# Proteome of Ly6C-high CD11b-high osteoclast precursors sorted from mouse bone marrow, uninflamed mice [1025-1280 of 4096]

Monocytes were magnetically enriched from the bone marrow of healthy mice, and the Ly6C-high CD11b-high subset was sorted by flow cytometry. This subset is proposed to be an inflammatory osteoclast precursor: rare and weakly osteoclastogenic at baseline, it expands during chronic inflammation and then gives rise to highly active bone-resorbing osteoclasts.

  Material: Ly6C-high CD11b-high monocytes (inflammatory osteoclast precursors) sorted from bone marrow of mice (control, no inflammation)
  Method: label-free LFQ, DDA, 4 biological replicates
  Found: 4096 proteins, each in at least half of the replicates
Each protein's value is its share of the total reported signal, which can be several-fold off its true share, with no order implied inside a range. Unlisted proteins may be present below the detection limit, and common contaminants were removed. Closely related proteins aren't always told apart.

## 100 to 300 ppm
  Abracl Costars family protein ABRACL
  Adam10 Disintegrin and metalloproteinase domain-containing protein 10
  Adgre5 Adhesion G protein-coupled receptor E5
  Agps Alkyldihydroxyacetonephosphate synthase, peroxisomal
  Ahcyl1 S-adenosylhomocysteine hydrolase-like protein 1
  Aip AH receptor-interacting protein
  Ankfy1 Rabankyrin-5
  Ap1b1 AP-1 complex subunit beta-1
  Ap1g1 AP-1 complex subunit gamma-1
  Ap1m1 AP-1 complex subunit mu-1
  Apmap Adipocyte plasma membrane-associated protein
  Arf4 ADP-ribosylation factor 4
  Arhgef6 Rho guanine nucleotide exchange factor 6
  Arl8b ADP-ribosylation factor-like protein 8B
  Asah1 Acid ceramidase
  Atg7 Ubiquitin-like modifier-activating enzyme ATG7
  Atl3 Atlastin-3
  Atp2b1 Plasma membrane calcium-transporting ATPase 1
  B4galnt1 Beta-1,4 N-acetylgalactosaminyltransferase 1
  Banf1 Barrier-to-autointegration factor
  Capn1 Calpain-1 catalytic subunit
  Casp1 Caspase-1
  Casp8 Caspase-8
  Cbx5 Chromobox protein homolog 5
  Ccar1 Cell division cycle and apoptosis regulator protein 1
  Cdv3 Protein CDV3
  Cherp Calcium homeostasis endoplasmic reticulum protein
  Chordc1 Cysteine and histidine-rich domain-containing protein 1
  Chtop Chromatin target of PRMT1 protein
  Ckap5 Cytoskeleton-associated protein 5
  Cmtm7 CKLF-like MARVEL transmembrane domain-containing protein 7
  Cnot1 CCR4-NOT transcription complex subunit 1
  Cnpy3 Protein canopy homolog 3
  Copg2 Coatomer subunit gamma-2
  Copz1 Coatomer subunit zeta-1
  Cpne1 Copine-1
  Cpne3 Copine-3
  Cpsf6 Cleavage and polyadenylation specificity factor subunit 6
  Crlf3 Cytokine receptor-like factor 3
  Cryl1 Lambda-crystallin homolog
  Csde1 Cold shock domain-containing protein E1
  Ctbp1 C-terminal-binding protein 1
  Ctcf Transcriptional repressor CTCF
  Cyb5b Cytochrome b5 type B
  Ddi2 Protein DDI1 homolog 2
  Dnajc13 DnaJ heat shock protein family (Hsp40) member C13
  Dnajc7 DnaJ homolog subfamily C member 7
  Dnm1l Dynamin-1-like protein
  Dock11 Dedicator of cytokinesis protein 11
  Dync1i2 Cytoplasmic dynein 1 intermediate chain 2
  Dynll1 Dynein light chain 1, cytoplasmic
  Ecpas Proteasome adapter and scaffold protein ECM29
  Edf1 Endothelial differentiation-related factor 1
  Eif4e Eukaryotic translation initiation factor 4E
  Eif5b Eukaryotic translation initiation factor 5B
  Elac2 Zinc phosphodiesterase ELAC protein 2
  Elob Elongin-B
  Eloc Elongin-C
  Ercc6l DNA excision repair protein ERCC-6-like
  Ero1a ERO1-like protein alpha
  Etf1 Eukaryotic peptide chain release factor subunit 1
  Ewsr1 RNA-binding protein EWS
  Fgr Tyrosine-protein kinase Fgr
  Fkbp15 FK506-binding protein 15
  Fth1 Ferritin heavy chain
  Gatad2b Transcriptional repressor p66-beta
  Ggh Gamma-glutamyl hydrolase
  Glipr2 Golgi-associated plant pathogenesis-related protein 1
  Gm20425
  Gpd2 Glycerol-3-phosphate dehydrogenase, mitochondrial
  Hars1 Histidine--tRNA ligase, cytoplasmic
  Hm13 Signal peptide peptidase
  Hmox2 Heme oxygenase 2
  Hnrnpr Heterogeneous nuclear ribonucleoprotein Q
  Hp Haptoglobin
  Hpcal1 Hippocalcin-like protein 1
  Hspa14 Heat shock 70 kDa protein 14
  Huwe1 E3 ubiquitin-protein ligase HUWE1
  Ifi207 Interferon activated gene 207
  Ik Protein Red
  Ipo7 Importin-7
  Irf2bp2 Interferon regulatory factor 2-binding protein 2
  Irf5 Interferon regulatory factor 5
  Jpt1 Jupiter microtubule associated homolog 1
  Jpt2 Jupiter microtubule associated homolog 2
  Letm1 Mitochondrial proton/calcium exchanger protein
  Lims1 LIM and senescent cell antigen-like-containing domain protein 1
  Lman1 Protein ERGIC-53
  Lonp1 Lon protease homolog, mitochondrial
  Lrrc47 Leucine-rich repeat-containing protein 47
  Macf1 Microtubule-actin cross-linking factor 1, isoforms 1/2/3/4
  Map1s Microtubule-associated protein 1S
  Mapkapk3 MAP kinase-activated protein kinase 3
  Mapre2 Microtubule-associated protein RP/EB family member 2
  Marcks Myristoylated alanine-rich C-kinase substrate
  Mlec Malectin
  Msra Mitochondrial peptide methionine sulfoxide reductase
  Mtarc2 Mitochondrial amidoxime reducing component 2
  Mtrex Exosome RNA helicase MTR4
  Mydgf Myeloid-derived growth factor
  Ncapg Non-SMC condensin I complex, subunit G
  Ndrg1 Protein NDRG1
  Ndufa9 NADH dehydrogenase [ubiquinone] 1 alpha subcomplex subunit 9, mitochondrial
  Nmral1 NmrA-like family domain-containing protein 1
  Nmt1 Glycylpeptide N-tetradecanoyltransferase 1
  Nsfl1c NSFL1 cofactor p47
  Nudt21 Cleavage and polyadenylation specificity factor subunit 5
  Nup155 Nuclear pore complex protein Nup155
  Nup205 Nucleoporin 205
  Nup85 Nuclear pore complex protein Nup85
  Otub1 Ubiquitin thioesterase OTUB1
  Pcmt1 Protein-L-isoaspartate(D-aspartate) O-methyltransferase
  Pcnp PEST proteolytic signal-containing nuclear protein
  Pdap1 28 kDa heat- and acid-stable phosphoprotein
  Pdxk Pyridoxal kinase
  Pgm2 Phosphopentomutase
  Pgp Glycerol-3-phosphate phosphatase
  Plaa Phospholipase A-2-activating protein
  Plbd1 Phospholipase B-like 1
  Plekho2 Pleckstrin homology domain-containing family O member 2
  Plxnb2 Plexin-B2
  Pnn Pinin
  Poldip3 Polymerase delta-interacting protein 3
  Ppil1 Peptidyl-prolyl cis-trans isomerase-like 1
  Ppm1h Protein phosphatase 1H
  Ppp1r12a Protein phosphatase 1 regulatory subunit 12A
  Ppp1r21 Protein phosphatase 1 regulatory subunit 21
  Ppp3ca Protein phosphatase 3 catalytic subunit alpha
  Ppp6c Serine/threonine-protein phosphatase 6 catalytic subunit
  Ppp6r1 Serine/threonine-protein phosphatase 6 regulatory subunit 1
  Pram1 PML-RARA-regulated adapter molecule 1
  Prdx3 Thioredoxin-dependent peroxide reductase, mitochondrial
  Prkacb cAMP-dependent protein kinase catalytic subunit beta
  Psip1 PC4 and SFRS1-interacting protein
  Psmb6 Proteasome subunit beta type-6
  Psmb9 Proteasome subunit beta type-9
  Psmd14 26S proteasome non-ATPase regulatory subunit 14
  Psmd4 26S proteasome non-ATPase regulatory subunit 4
  Psmd5 26S proteasome non-ATPase regulatory subunit 5
  Pspc1 Paraspeckle component 1
  Ptms Parathymosin
  Ptpn1 Tyrosine-protein phosphatase non-receptor type 1
  Qki KH domain-containing RNA-binding protein QKI
  Rab10 Ras-related protein Rab-10
  Ralb Ras-related protein Ral-B
  Rasa3 Ras GTPase-activating protein 3
  Rbm8a RNA-binding protein 8A
  Ripk3 Receptor-interacting serine/threonine-protein kinase 3
  Rpl36 Large ribosomal subunit protein eL36
  Rtn4 Reticulon-4
  RTRAF RNA transcription, translation and transport factor protein
  S100a8 Protein S100-A8
  Sacm1l Phosphatidylinositol-3-phosphatase SAC1
  Sap18 Histone deacetylase complex subunit SAP18
  Sdf2l1 Stromal cell-derived factor 2-like protein 1
  Sec22b Vesicle-trafficking protein SEC22b
  Sec24b SEC24 homolog B, COPII coat complex component
  Selenbp1/Selenbp2 Methanethiol oxidase
  Sema4a Semaphorin-4A
  Serf2 Small EDRK-rich factor 2
  Sh3kbp1 SH3 domain-containing kinase-binding protein 1
  Skap2 Src kinase-associated phosphoprotein 2
  Slc25a11 Mitochondrial 2-oxoglutarate/malate carrier protein
  Slc25a13 Electrogenic aspartate/glutamate antiporter SLC25A13, mitochondrial
  Slc25a24 Mitochondrial adenyl nucleotide antiporter SLC25A24
  Slfn5 Schlafen family member 5
  Smarcd2 SWI/SNF-related matrix-associated actin-dependent regulator of chromatin subfamily D member 2
  Smu1 WD40 repeat-containing protein SMU1
  Snap23 Synaptosomal-associated protein 23
  Snrpa1 U2 small nuclear ribonucleoprotein A'
  Snrpd1 Small nuclear ribonucleoprotein Sm D1
  Snrpe Small nuclear ribonucleoprotein E
  Snrpg Small nuclear ribonucleoprotein G
  Snw1 SNW domain-containing protein 1
  Soat1 Sterol O-acyltransferase 1
  Sp110 Sp110 nuclear body protein
  Sqor Sulfide:quinone oxidoreductase, mitochondrial
  Srp54 Signal recognition particle subunit SRP54
  Srsf6 Serine/arginine-rich splicing factor 6
  Stat5a Signal transducer and activator of transcription 5A
  Stk38 Serine/threonine-protein kinase 38
  Tars1 Threonine--tRNA ligase 1, cytoplasmic
  Tbc1d15 TBC1 domain family member 15
  Tgfbi Transforming growth factor-beta-induced protein ig-h3
  Tma7 Translation machinery-associated protein 7
  Tmed9 Transmembrane emp24 domain-containing protein 9
  Tnfaip8 Tumor necrosis factor alpha-induced protein 8
  Tnfaip8l2 Tumor necrosis factor alpha-induced protein 8-like protein 2
  Tnpo1 Transportin-1
  Trex1 Three-prime repair exonuclease 1
  Trir Telomerase RNA component interacting RNase
  Txnrd1 Thioredoxin reductase 1, cytoplasmic
  U2af1 Splicing factor U2AF 35 kDa subunit
  Uap1l1 UDP-N-acetylhexosamine pyrophosphorylase-like protein 1
  Ubtf Nucleolar transcription factor 1
  Vps13c Intermembrane lipid transfer protein VPS13C
  Vps29 Vacuolar protein sorting-associated protein 29
  Wdhd1 WD repeat and HMG-box DNA-binding protein 1
  Xpnpep1 Xaa-Pro aminopeptidase 1
  Yars1 Tyrosine--tRNA ligase, cytoplasmic
  Zc3hav1 Zinc finger CCCH-type antiviral protein 1
  Znf22 Zinc finger protein 22

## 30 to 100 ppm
  Abcf1 ATP-binding cassette sub-family F member 1
  Actl6a Actin-like protein 6A
  Aimp1 Aminoacyl tRNA synthase complex-interacting multifunctional protein 1
  Anxa4 Annexin A4
  Bag6 Large proline-rich protein BAG6
  Ccar2 Cell cycle and apoptosis regulator protein 2
  Cmpk2 UMP-CMP kinase 2, mitochondrial
  Cope Coatomer subunit epsilon
  Cox6a1 Cytochrome c oxidase subunit 6A1, mitochondrial
  Ctnnbl1 Beta-catenin-like protein 1
  Ddx39a ATP-dependent RNA helicase DDX39A
  Ddx42 ATP-dependent RNA helicase DDX42
  Dnaja2 DnaJ homolog subfamily A member 2
  Dnajb1 DnaJ homolog subfamily B member 1
  Dync1li1 Cytoplasmic dynein 1 light intermediate chain 1
  Eci1 Enoyl-CoA delta isomerase 1, mitochondrial
  Epb41l2 Band 4.1-like protein 2
  Glyr1 Cytokine-like nuclear factor N-PAC
  Gsdmd Gasdermin-D
  Gyg1 Glycogenin-1
  Hadh Hydroxyacyl-coenzyme A dehydrogenase, mitochondrial
  Hnrnph2 Heterogeneous nuclear ribonucleoprotein H2
  Ilf2 Interleukin enhancer-binding factor 2
  Lap3 Cytosol aminopeptidase
  Lcp2 Lymphocyte cytosolic protein 2
  Ldhb L-lactate dehydrogenase B chain
  Mat2a S-adenosylmethionine synthase isoform type-2
  Mcts1 Malignant T-cell-amplified sequence 1
  Mgst1 Microsomal glutathione S-transferase 1
  Nup50 Nuclear pore complex protein Nup50
  Osbp Oxysterol-binding protein 1
  Pcyox1 Prenylcysteine oxidase 1
  Pin4 Peptidyl-prolyl cis-trans isomerase NIMA-interacting 4
  Ppa1 Inorganic pyrophosphatase
  Prkar1a cAMP-dependent protein kinase type I-alpha regulatory subunit
  Prps1l1 ribose-phosphate diphosphokinase
  Rab44 Ras-related protein Rab-44
  Rp2 Protein XRP2
  Rpl39 Large ribosomal subunit protein eL39
  Rps6ka3 Ribosomal protein S6 kinase alpha-3
  Rufy1 RUN and FYVE domain-containing protein 1
  S100a13 Protein S100-A13
  Sar1b Small COPII coat GTPase SAR1B
  Sash3 SAM and SH3 domain-containing protein 3
  Sf3a2 Splicing factor 3A subunit 2
  Slc25a12 Electrogenic aspartate/glutamate antiporter SLC25A12, mitochondrial
  Snrpc U1 small nuclear ribonucleoprotein C
  Sumo1 Small ubiquitin-related modifier 1
  Sympk Symplekin
  Tap1 Antigen peptide transporter 1
  Tap2 Antigen peptide transporter 2
  Tomm70 Mitochondrial import receptor subunit TOM70
  Uqcrb Cytochrome b-c1 complex subunit 7
  Uqcrfs1 Cytochrome b-c1 complex subunit Rieske, mitochondrial